Phosphorylase b kinase regulatory subunit (PHKB), Chlorocebus sabaeus [A0A0D9QZN4]

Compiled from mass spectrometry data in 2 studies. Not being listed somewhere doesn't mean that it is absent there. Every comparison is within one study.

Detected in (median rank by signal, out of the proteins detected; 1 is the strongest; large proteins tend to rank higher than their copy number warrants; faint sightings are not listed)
* Vero E6 cells (Chlorocebus sabaeus with Severe acute respiratory syndrome coronavirus 2) — rank 2000 of 6100 (1 study)
* Vero E6 cells — rank 2100 of 6100 (1 study)
* COS-7 cells — rank 5400 of 7900 (1 study)